Title: Rattus norvegicus Aromatic-L-amino-acid decarboxylase (Ddc)

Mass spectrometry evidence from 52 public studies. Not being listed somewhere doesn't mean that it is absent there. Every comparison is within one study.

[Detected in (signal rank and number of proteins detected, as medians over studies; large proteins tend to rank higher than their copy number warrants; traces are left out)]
* PC12 cells: rank 46 of 2900 (2 studies, 18 to 74)
* cultured neuronal cells: rank 73 of 6300 (1 study)
* kidney tubules: rank 440 of 5900 (1 study)
* kidney: rank 520 of 4000 (6 studies, 430 to 760)
* liver: rank 640 of 3300 (13 studies, middle half 570 to 810)
* glomerulus: rank 1000 of 6200 (1 study)
* INS-1E cells: rank 1200 of 6300 (2 studies, 460 to 2000)
* INS-1 832/13 cells: rank 1000 of 3200 (1 study)
* primary hepatocytes: rank 890 of 2200 (1 study)
* urine: rank 900 of 1900 (1 study)
* nucleus accumbens: rank 1600 of 5900 (2 studies, 940 to 2300)
* lung: rank 1700 of 5100 (3 studies, 1600 to 3300)
* heart ventricle: rank 1100 of 2100 (1 study)
* lateral septum: rank 1700 of 3800 (1 study)
* cardiomyocytes: rank 1700 of 3500 (4 studies, 740 to 2100)
* ovary: rank 1400 of 2400 (1 study)
* brain: rank 1800 of 2800 (3 studies, 1500 to 3100)
* spinal cord: rank 2500 of 5500 (4 studies, 1700 to 3200)
* heart left ventricle: rank 1900 of 3100 (2 studies, 1800 to 2000)
* frontal cortex: rank 2900 of 6700 (1 study)
* left atrium: rank 3000 of 5600 (1 study)
* INS-1 cells: rank 2900 of 5000 (1 study)
* right atrium: rank 3300 of 5700 (1 study)
* hippocampus: rank 3900 of 8000 (3 studies, 1800 to 5000)
* left ventricle: rank 3300 of 5400 (1 study)
* right ventricle: rank 3400 of 5300 (1 study)
* heart: rank 4000 of 6400 (3 studies, 2800 to 4100)
* primitive heart tube: rank 4500 of 7100 (1 study)

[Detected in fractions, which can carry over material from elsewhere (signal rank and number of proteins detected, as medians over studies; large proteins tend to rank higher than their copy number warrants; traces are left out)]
* cultured neuronal cells, culture medium: rank 76 of 2900 (1 study)
* PC12 cells, culture medium: rank 92 of 1600 (2 studies, 23 to 160)
* outer renal cortex, depleted of abundant proteins: rank 150 of 1500 (1 study)
* juxtamedullary renal cortex, depleted of abundant proteins: rank 190 of 1500 (1 study)
* INS-1E cells, cytoplasm: rank 980 of 6800 (1 study)
* liver, microsomes: rank 1400 of 5400 (1 study)

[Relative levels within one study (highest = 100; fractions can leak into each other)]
* kidney 100, liver 95, brain 12, lung 8, down to heart 3
* kidney 100, lung 9, testis 7
* fractions of INS-1E cells: cytoplasm 100, whole 30, membranes 2, nucleus 2

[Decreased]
* neonatal rat ventricular myocytes in culture; Tbx18 transduction vs GFP transduction: 1.9x (n=5)

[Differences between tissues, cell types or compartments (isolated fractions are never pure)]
* Rattus norvegicus; brain vs liver: 3.8x lower (n=3)
* Rattus norvegicus; cardiac fibroblasts vs cardiomyocytes: quantified only in cardiomyocytes (n=3)
* Rattus norvegicus INS-1E cells; cytoplasm vs total lysate: 2.4x higher (n=3)
* Rattus norvegicus INS-1E cells; membrane fraction vs total lysate: 22x lower (n=3)
* Rattus norvegicus INS-1E cells; nucleus vs total lysate: 20x lower (n=3)
* Rattus norvegicus; kidney vs lung: 13x higher (n=8, technical repeats)
* Rattus norvegicus; tubules vs glomeruli, after ex vivo perifusion: 3.4x higher (n=3)
* Rattus norvegicus; liver vs brain: 7.8x higher (n=8, technical repeats)
* Rattus norvegicus; lung vs kidney: 12x lower (n=4)
* Rattus norvegicus; testis vs liver, both fresh frozen: 51x lower (n=4)
* Rattus norvegicus; testis vs kidney: 15x lower (n=4)
* Rattus norvegicus; testis vs liver: quantified only in liver (n=3)